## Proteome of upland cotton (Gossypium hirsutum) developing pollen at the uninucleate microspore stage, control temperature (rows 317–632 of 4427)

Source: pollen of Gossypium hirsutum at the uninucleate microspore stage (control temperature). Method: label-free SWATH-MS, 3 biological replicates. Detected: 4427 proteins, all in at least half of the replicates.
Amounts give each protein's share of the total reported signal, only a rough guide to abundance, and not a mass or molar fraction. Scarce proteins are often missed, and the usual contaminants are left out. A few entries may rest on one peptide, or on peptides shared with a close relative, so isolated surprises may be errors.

LOC107892352 (3'(2'),5'-bisphosphate nucleotidase): 520 ppm; LOC107924457 (NADH dehydrogenase [ubiquinone] 1 alpha subcomplex subunit 9, mitochondrial): 510 ppm; LOC107893556 (Mitochondrial outer membrane protein porin 4): 510 ppm; LOC107953985 (Chloroplast envelope quinone oxidoreductase homolog): 510 ppm; LOC107905057 (14-3-3-like protein B): 510 ppm; LOC107932387 (Dihydrolipoamide acetyltransferase component of pyruvate dehydrogenase complex): 510 ppm; LOC107923382 (Pyruvate dehydrogenase E1 component subunit alpha): 500 ppm; LOC107922380 (Farnesyl pyrophosphate synthase): 500 ppm; LOC107962991 (glycerol kinase): 500 ppm; LOC107943447 (Probable calcium-binding protein CML13): 500 ppm; LOC107908578 (LL-diaminopimelate aminotransferase, chloroplastic isoform X2): 500 ppm; A0A1U8NF67: 500 ppm; LOC107890888 (1-deoxy-D-xylulose-5-phosphate reductoisomerase): 500 ppm; LOC107898826 (Heat shock cognate 70 kDa protein 2-like): 490 ppm; LOC107924402 (Citrate synthase): 490 ppm; LOC107953481 (Glycine-rich RNA-binding protein 2, mitochondrial): 490 ppm; LOC107920209 (Diphosphomevalonate decarboxylase): 490 ppm; LOC107924128 (60S ribosomal protein L14-2): 490 ppm; LOC107946874 (E2 ubiquitin-conjugating enzyme): 490 ppm; LOC107959767 (Carboxypeptidase): 490 ppm; LOC107948130 (Nicotinate N-methyltransferase 1): 480 ppm; LOC107916754 (Glycine-rich protein 2): 480 ppm; FSltp1 (Non-specific lipid-transfer protein): 470 ppm; LOC107937923 (COP9 signalosome complex subunit 5a isoform X1): 470 ppm; LOC107922441 (Proteasome subunit beta): 470 ppm; LOC107924065 (DUF538 domain-containing protein): 470 ppm.
LOC107909829 (Thioredoxin O1, mitochondrial): 470 ppm; LOC107936909 (Prefoldin subunit 4): 470 ppm; LOC107894865 (Probable aldo-keto reductase 1): 470 ppm; LOC107901902 (oligopeptidase A): 460 ppm; LOC107962236 (Glyceraldehyde-3-phosphate dehydrogenase): 460 ppm; A0A1U8LK58: 460 ppm; LOC107945263 (Tetraketide alpha-pyrone reductase 2 isoform X1): 460 ppm; LOC107947250 (glutamate synthase (NADH)): 460 ppm; LOC107886397 (Proteasome subunit beta): 460 ppm; LOC107889220 (Thioredoxin-like protein Clot): 460 ppm; LOC107898859 (Glutamine synthetase): 450 ppm; LOC107924091 (Glutathione reductase): 450 ppm; LOC107912719 (Ultraviolet-B receptor UVR8): 450 ppm; LOC107919478 (LOW QUALITY PROTEIN: heat shock cognate protein 80): 450 ppm; A0A1U8KSH9: 450 ppm; LOC107897825 (UDP-glucuronate decarboxylase): 450 ppm; LOC107913912 (Cytochrome c oxidase subunit 5b-2, mitochondrial): 450 ppm; LOC107948065 (Cytochrome P450 97B2, chloroplastic): 450 ppm; LOC107958718 (arginine--tRNA ligase): 450 ppm; LOC107931226 (Cell division cycle protein 48 homolog): 450 ppm; LOC107894283 (40S ribosomal protein S16-like): 440 ppm; LOC107906541 (Heat shock cognate 70 kDa protein 2): 440 ppm; LOC107894299 (D-3-phosphoglycerate dehydrogenase): 440 ppm; LOC107945987 (proline--tRNA ligase): 440 ppm; LOC107948614 (Uncharacterized protein LOC107948614): 440 ppm; LOC107933459 (23.6 kDa heat shock protein, mitochondrial isoform X2): 440 ppm.
LOC107888724 (NADPH-dependent aldo-keto reductase, chloroplastic): 440 ppm; LOC107917747 (Malate dehydrogenase): 440 ppm; LOC107887161 (3,4-dihydroxy-2-butanone kinase isoform X1): 440 ppm; ARF1 (ADP-ribosylation factor): 440 ppm; LOC107942645 (Glycerol-3-phosphate acyltransferase, chloroplastic): 440 ppm; A0A1U8MEE6: 440 ppm; LOC107947223 (LOW QUALITY PROTEIN: probable mannitol dehydrogenase): 430 ppm; ADF2 (Actin depolymerizing factor 2): 430 ppm; LOC107962630 (NADH-cytochrome b5 reductase): 430 ppm; LOC107906191 (L-ascorbate peroxidase): 430 ppm; LOC107915706 (ADP/ATP translocase): 430 ppm; LOC107901281 (NADH-cytochrome b5 reductase): 430 ppm; LOC107953478 (phosphoserine phosphatase): 430 ppm; LOC107906100 (Chaperonin CPN60-like 2, mitochondrial): 430 ppm; LOC107903915 (Aconitate hydratase): 420 ppm; LOC107945161 (Phospholipase A-2-activating protein): 420 ppm; LOC107916671 (Germin-like protein): 420 ppm; LOC107912909 (2-hydroxyacyl-CoA lyase): 420 ppm; LOC107926276 (Polyadenylate-binding protein RBP45C): 420 ppm; LOC107944500 (adenine phosphoribosyltransferase): 420 ppm; LOC107914659 (fructokinase): 420 ppm; LOC107915457 (40S ribosomal protein S27): 420 ppm; LOC107943554 (Endo-1,31,4-beta-D-glucanase): 420 ppm; LOC107933246 (Eukaryotic translation initiation factor 3 subunit J): 420 ppm; A0A1U8KBF7: 420 ppm; LOC107955607 (E2 ubiquitin-conjugating enzyme): 420 ppm.
LOC121212221 (Cyclase-like protein 2): 410 ppm; A0A1U8L700: 410 ppm; LOC107950318 (Homoserine dehydrogenase): 410 ppm; LOC107958841 (DUF985 domain-containing protein): 410 ppm; LOC107942897 (Glycine-rich RNA-binding protein): 410 ppm; LOC107936251 (60S ribosomal protein L14-1): 410 ppm; LOC107898498 (60S ribosomal protein L4): 410 ppm; LOC107954864 (Cytochrome P450 97B2, chloroplastic): 410 ppm; LOC107905678 (Plastid-lipid-associated protein, chloroplastic): 410 ppm; LOC107903476 (GrpE protein homolog): 410 ppm; LOC107896593 (ATP citrate synthase): 410 ppm; LOC107953125 (5-methyltetrahydropteroyltriglutamate--homocysteine S-methyltransferase): 410 ppm; LOC107962719 (Probable 3-hydroxyisobutyrate dehydrogenase-like 1, mitochondrial): 400 ppm; LOC107954515 (Late embryogenesis abundant protein Lea14-A): 400 ppm; LOC107930369 (Ketol-acid reductoisomerase): 400 ppm; LOC107891029 (Arginine biosynthesis bifunctional protein ArgJ, chloroplastic): 400 ppm; A0A1U8MHW8: 400 ppm; LOC107959356 (Ribosomal protein): 400 ppm; LOC107910553 (Dihydrolipoyl dehydrogenase): 400 ppm; LOC107962779 (60S ribosomal protein L12-3): 400 ppm; LOC107949661 (Co-chaperone protein p23): 400 ppm; LOC107945797 (3-dehydroquinate synthase): 400 ppm; LOC107928530 (Pyruvate kinase): 400 ppm; accD (Acetyl-coenzyme A carboxylase carboxyl transferase subunit beta, chloroplastic): 400 ppm; LOC107962221 (Chalcone-flavonone isomerase family protein): 390 ppm; LOC107908720 (phosphopyruvate hydratase): 390 ppm.
LOC107952833 (Activator of 90 kDa heat shock protein ATPase homolog): 390 ppm; LOC107912205 (GTP-binding protein YPTM2): 390 ppm; LOC107909095 (26S proteasome non-ATPase regulatory subunit 12 homolog A): 390 ppm; LOC107922638 (14-3-3-like protein): 390 ppm; LOC107890531 (2,3-dimethylmalate lyase isoform X1): 390 ppm; LOC107904386 (ABC transporter I family member 6, chloroplastic): 390 ppm; LOC107932784 (aspartate carbamoyltransferase): 390 ppm; LOC107908844 (Mitotic checkpoint protein BUB3.2 isoform X1): 390 ppm; LOC107924555 (protein disulfide-isomerase): 390 ppm; LOC107957186 (60S ribosomal protein L38 isoform X2): 390 ppm; LOC107957560 (Pathogenesis-related thaumatin-like protein 3.5): 380 ppm; LOC107945197 (Elongation factor 1-gamma): 380 ppm; LOC107939885 (Probable enoyl-CoA hydratase 2, mitochondrial isoform X1): 380 ppm; LOC107934980 (Eukaryotic translation initiation factor 3 subunit F): 380 ppm; LOC107945801 (Cold shock domain-containing protein 3): 380 ppm; LOC107945333 (cysteine desulfurase): 380 ppm; LOC107928204 (monodehydroascorbate reductase (NADH)): 380 ppm; LOC107905244 (Peptidyl-prolyl cis-trans isomerase): 380 ppm; LOC107941785 (60S ribosomal protein L34-1): 380 ppm; LOC107898021 (DNA polymerase alpha subunit B): 380 ppm; LOC107933917 (UDP-glucose 4,6-dehydratase): 380 ppm; LOC107936159 (GLABROUS1 enhancer-binding protein-like): 370 ppm; LOC107918892 (Non-specific lipid-transfer protein): 370 ppm; A0A1U8HTH2: 370 ppm; LOC107946782 (phosphomevalonate kinase): 370 ppm; LOC107904078 (Dolichyl-diphosphooligosaccharide--protein glycosyltransferase subunit 1): 370 ppm.
LOC107939256 (Formate--tetrahydrofolate ligase): 370 ppm; LOC107909294 (DUF1421 domain-containing protein): 370 ppm; LOC107923836 (Probable NADH dehydrogenase [ubiquinone] 1 alpha subcomplex subunit 5, mitochondrial isoform X1): 370 ppm; LOC107894192 (Dolichyl-diphosphooligosaccharide--protein glycosyltransferase 48 kDa subunit): 370 ppm; LOC107945257 (threonine--tRNA ligase): 370 ppm; LOC107959115 (Triosephosphate isomerase, cytosolic): 370 ppm; LOC107951942 (Coatomer subunit delta): 370 ppm; LOC107938864 (LL-diaminopimelate aminotransferase, chloroplastic isoform X1): 370 ppm; LOC107910300 (Dolichyl-diphosphooligosaccharide--protein glycosyltransferase subunit 1): 370 ppm; LOC107886698 (Pyruvate dehydrogenase E1 component subunit beta): 360 ppm; LOC107901495 (PITH domain-containing protein 1): 360 ppm; LOC107896446 (Annexin): 360 ppm; LOC107945558 (Palmitoyl-protein thioesterase 1): 360 ppm; C6GFP5 (ATP synthase subunit delta', mitochondrial): 360 ppm; LOC107959383 (Stress-response A/B barrel domain-containing protein At5g22580): 360 ppm; LOC107952077 (Long-chain-fatty-acid--CoA ligase): 360 ppm; LOC107897747 (acetyl-CoA C-acyltransferase): 360 ppm; LOC107917864 (Phosphoglycerate kinase): 360 ppm; LOC107905681 (Fumarylacetoacetase): 350 ppm; LOC107917862 (Multiple organellar RNA editing factor 8, chloroplastic/mitochondrial): 350 ppm; LOC107900646 (Ketol-acid reductoisomerase, chloroplastic): 350 ppm; LOC107905725 (Catalase): 350 ppm; LOC107924544 (Ribosome-recycling factor, chloroplastic): 350 ppm; LOC107922743 (peptidylprolyl isomerase): 350 ppm; LOC107948887 (Hsp70 nucleotide exchange factor fes1): 350 ppm; A0A1U8LNL2: 340 ppm.
LOC107931132 (Dirigent protein): 340 ppm; LOC107909633 (aldehyde dehydrogenase (NAD(+))): 340 ppm; A0A1U8NDN5: 340 ppm; LOC107934430 (Glycine-rich RNA-binding protein 2, mitochondrial): 340 ppm; LOC107951450 (Probable N-succinyldiaminopimelate aminotransferase DapC): 340 ppm; LOC107946953 (Probable calcium-binding protein CML13): 340 ppm; LOC107903449 (Dirigent protein): 340 ppm; LOC107898761 (Dolichyl-diphosphooligosaccharide--protein glycosyltransferase 48 kDa subunit): 340 ppm; LOC107937945 (Proteasome subunit beta): 340 ppm; LOC107941590 (Metacaspase-9): 340 ppm; PLDalpha (Phospholipase D): 340 ppm; LOC107893151 (5-methyltetrahydropteroyltriglutamate--homocysteine S-methyltransferase): 340 ppm; LOC107886276 (1-aminocyclopropane-1-carboxylate oxidase homolog 4): 340 ppm; LOC107928902 (Putative retinoblastoma binding protein): 340 ppm; LOC107907359 (60S acidic ribosomal protein P3): 340 ppm; LOC107929468 (Mitochondrial import inner membrane translocase subunit): 340 ppm; LOC107922438 (60S ribosomal protein L21-1): 340 ppm; LOC107909090 (histidine--tRNA ligase): 340 ppm; LOC107888331 (Calreticulin): 340 ppm; LOC107903864 (Glycine-rich protein): 340 ppm; LOC107936325 (Glutaredoxin-dependent peroxiredoxin): 330 ppm; LOC107924493 (Protein transport protein SEC13 homolog B): 330 ppm; LOC107943319 (Glucose-6-phosphate isomerase): 330 ppm; A0A1U8MWZ1: 330 ppm; LOC121218583 (Heat shock 70 kDa protein 4): 330 ppm; LOC107914889 (Stem-specific protein TSJT1): 330 ppm.
LOC107920015 (Mitochondrial outer membrane protein porin of 36 kDa): 330 ppm; LOC107899167 (Flowering locus K homology domain isoform X2): 330 ppm; LOC107941848 (60S ribosomal protein L23A-like): 330 ppm; LOC107899003 (ATP synthase subunit beta): 330 ppm; LOC107926496 (Succinate dehydrogenase [ubiquinone] iron-sulfur subunit, mitochondrial): 330 ppm; LOC107924147 (Cytochrome b-c1 complex subunit Rieske, mitochondrial): 330 ppm; LOC107952135 (Glycine-rich RNA-binding protein GRP1A): 330 ppm; LOC107952773 (Mesoderm development candidate 2): 330 ppm; LOC107908983 (Homoserine kinase): 330 ppm; LOC107932085 (Protein phosphatase 1 regulatory inhibitor subunit PPP1R7 homolog): 320 ppm; LOC107957443 (Acyl-CoA-binding domain-containing protein 4-like): 320 ppm; LOC107887969 (Protein AGENET DOMAIN (AGD)-CONTAINING P1): 320 ppm; LOC107912624 (protein disulfide-isomerase): 320 ppm; LOC107953209 (Protein disulfide-isomerase 5-1): 320 ppm; LOC107904383 (Prefoldin subunit 1): 320 ppm; LOC107889232 (Protein STRICTOSIDINE SYNTHASE-LIKE 3): 320 ppm; LOC107929664 (Protein transport protein SEC31 homolog B): 320 ppm; LOC107899569 (Probable ATP synthase 24 kDa subunit, mitochondrial): 320 ppm; LOC107932055 (Complex III subunit II): 320 ppm; LOC107908780 (NADH dehydrogenase [ubiquinone] iron-sulfur protein 8-B, mitochondrial): 310 ppm; LOC107953580 (glutamate-1-semialdehyde 2,1-aminomutase): 310 ppm; A0A1U8J6E7: 310 ppm; LOC107905363 (Fructose-bisphosphate aldolase): 310 ppm; LOC107955620 (phosphoserine transaminase): 310 ppm; LOC107908197 (GDSL esterase/lipase At5g22810): 310 ppm; LOC107887316 (Malignant T-cell-amplified sequence 1 homolog): 310 ppm.
LOC107939768 (Acetylornithine deacetylase): 310 ppm; LOC107896860 (U2 small nuclear ribonucleoprotein A): 310 ppm; A0A1U8HID4: 310 ppm; LOC107946968 (ATP-dependent Clp protease proteolytic subunit): 310 ppm; LOC107906203 (Protein argonaute 4): 310 ppm; LOC107930742 (Probable prefoldin subunit 2): 300 ppm; nad9 (NADH dehydrogenase [ubiquinone] iron-sulfur protein 3): 300 ppm; LOC107961868 (Acyl carrier protein): 300 ppm; LOC107915439 (coproporphyrinogen oxidase): 300 ppm; A0A1U8I144: 300 ppm; LOC107922163 (phosphoglucomutase (alpha-D-glucose-1,6-bisphosphate-dependent)): 300 ppm; LOC107901506 (ATP-dependent 6-phosphofructokinase): 290 ppm; LOC107941400 (UPF0603 protein At1g54780, chloroplastic): 290 ppm; LOC107916418 (Subtilisin-like protease SBT1.4): 290 ppm; A0A1U8LPJ6: 290 ppm; LOC107953903 (Omega-amidase, chloroplastic): 290 ppm; LOC107954570 (transketolase): 290 ppm; LOC107937574 (Plastocyanin): 290 ppm; A0A2L0P0Q0: 290 ppm; A0A1U8LBT3: 290 ppm; LOC107929925 (Bifunctional protein FolD 2): 290 ppm; LOC107915754 (Heat shock 70 kDa protein 17): 290 ppm; LOC107895143 (40S ribosomal protein S19-3): 290 ppm; LOC107919928 (Heat shock cognate protein 80): 290 ppm; LOC107910916 (Thioredoxin reductase): 290 ppm; LOC107909182 (Small nuclear ribonucleoprotein E): 290 ppm.
LOC107924079 (Hsp70-Hsp90 organizing protein 3): 290 ppm; LOC107938614 (Inosine-5'-monophosphate dehydrogenase): 290 ppm; LOC107933037 (Uncharacterized protein YwkD): 280 ppm; LOC107912075 (60S ribosomal protein L7a): 280 ppm; LOC107916277 (Two-component response regulator ARR17): 280 ppm; LOC107958158 (MFP1 attachment factor 1): 280 ppm; FPS2 (Farnesyl pyrophosphate synthase 1): 280 ppm; LOC107960377 (Biotin carboxyl carrier protein of acetyl-CoA carboxylase): 280 ppm; LOC107940975 (COP9 signalosome complex subunit 8): 280 ppm; LOC107920754 (Reactive Intermediate Deaminase A, chloroplastic): 280 ppm; LOC107886513 (Glyceraldehyde-3-phosphate dehydrogenase): 280 ppm; LOC107928951 (Probable quinone oxidoreductase): 280 ppm; A0A1U8LWB2: 280 ppm; LOC107920503 (transaldolase): 280 ppm; LOC107935104 (Basic blue protein): 280 ppm; LOC107902028 (NADH dehydrogenase [ubiquinone] 1 beta subcomplex subunit 9): 280 ppm; A0A1U8KFE5: 280 ppm; LOC107897761 (Stem-specific protein TSJT1): 280 ppm; LOC107890355 (Actin-like): 270 ppm; LOC107937085 (COBW domain-containing protein 1 isoform X1): 270 ppm; LOC107945707 (Mitochondrial outer membrane protein porin 2): 270 ppm; LOC107928971 (Probable prefoldin subunit 5): 270 ppm; LOC107910005 (Long-chain-fatty-acid--CoA ligase): 270 ppm; A0A1U8NBG8: 270 ppm; LOC107911832 (Probable mitochondrial-processing peptidase subunit beta, mitochondrial isoform X1): 270 ppm; LOC107895341 (Far upstream element-binding protein 1): 270 ppm.
LOC107933427 (Ubiquitin thioesterase OTU): 270 ppm; LOC107896479 (Glutamate--cysteine ligase, chloroplastic): 270 ppm; LOC107929851 (17.1 kDa class II heat shock protein): 270 ppm; LOC107901597 (Leucine aminopeptidase 1): 270 ppm; LOC107889502 (Probable plastid-lipid-associated protein 13, chloroplastic): 270 ppm; LOC107954150 (Probable N-acetyl-gamma-glutamyl-phosphate reductase, chloroplastic): 270 ppm; LOC107962933 (5-methyltetrahydropteroyltriglutamate--homocysteine S-methyltransferase): 270 ppm; LOC107932790 (Lactoylglutathione lyase): 270 ppm; LOC107930662 (Glutathione S-transferase DHAR2): 270 ppm; A0A1U8HTI2: 270 ppm; A0A1U8N204: 270 ppm; LOC107946037 (protein disulfide-isomerase): 270 ppm; LOC107924729 (Chaperonin CPN60-2, mitochondrial): 270 ppm; LOC107913684 (Bifunctional aspartate aminotransferase and glutamate/aspartate-prephenate aminotransferase): 260 ppm; LOC107888900 (60S ribosomal protein L14-2): 260 ppm; LOC107953551 (28 kDa ribonucleoprotein, chloroplastic): 260 ppm; LOC107933930 (persulfide dioxygenase): 260 ppm; LOC107927792 (Endo-1,31,4-beta-D-glucanase isoform X1): 260 ppm; A0A1U8LGR4: 260 ppm; LOC107887782 (Non-specific lipid-transfer protein 2): 260 ppm; LOC107943271 (40S ribosomal protein S17): 260 ppm; LOC107937302 (5-methyltetrahydropteroyltriglutamate--homocysteine S-methyltransferase): 260 ppm; A0A1U8JA90: 260 ppm; LOC107938599 (Cytochrome b-c1 complex subunit 7): 260 ppm; LOC107924369 (Uridine kinase C227.14 isoform X4): 260 ppm; LOC107926896 (small monomeric GTPase): 260 ppm.
LOC107927003 (UDP-glucose 4-epimerase): 260 ppm; LOC107904427 (Annexin D4): 260 ppm; LOC107926245 (valine--tRNA ligase): 260 ppm; LOC107958611 (Mitochondrial outer membrane protein porin of 34 kDa): 260 ppm; LOC107962806 (Acyl-[acyl-carrier-protein] hydrolase): 260 ppm; LOC107950214 (DNA sliding clamp PCNA): 260 ppm; LOC107951225 (ATP synthase subunit gamma, mitochondrial): 260 ppm; LOC107959926 (glutamine--tRNA ligase): 260 ppm; LOC107947571 (glucan endo-1,3-beta-D-glucosidase): 250 ppm; LOC107921814 (LOW QUALITY PROTEIN: acetyl-CoA carboxylase 1): 250 ppm; LOC107932828 (Uncharacterized protein isoform X1): 250 ppm; GASL6 (GA-stimulated transcript-like protein 6): 250 ppm; LOC107962718 (Phosphotransferase): 250 ppm; LOC107922865 (Alpha-soluble NSF attachment protein 2): 250 ppm; LOC107925701 (cysteine-S-conjugate beta-lyase): 250 ppm; LOC107900854 (Uncharacterized protein isoform X1): 250 ppm; LOC107958560 (RuBisCO large subunit-binding protein subunit alpha): 250 ppm; LOC107932587 (60S ribosomal protein L26-1): 250 ppm; LOC107908945 (14-3-3 protein 6): 250 ppm; LOC107947044 (V-type proton ATPase subunit E-like): 250 ppm; LOC107897353 (Malic enzyme): 250 ppm; LOC107952016 (alcohol dehydrogenase): 250 ppm; A0A1U8LK93: 240 ppm; LOC107917733 (Protein DJ-1 homolog B): 240 ppm; LOC107922257 (AT-rich interactive domain-containing protein 5 isoform X1): 240 ppm; LOC107890605 (Plastid lipid-associated protein 3, chloroplastic): 240 ppm.
LOC107889553 (monodehydroascorbate reductase (NADH)): 240 ppm; LOC107955448 (Deoxyhypusine hydroxylase): 240 ppm; LOC107961637 (20 kDa chaperonin, chloroplastic isoform X1): 240 ppm; LOC107914484 (Alcohol dehydrogenase 1B): 240 ppm.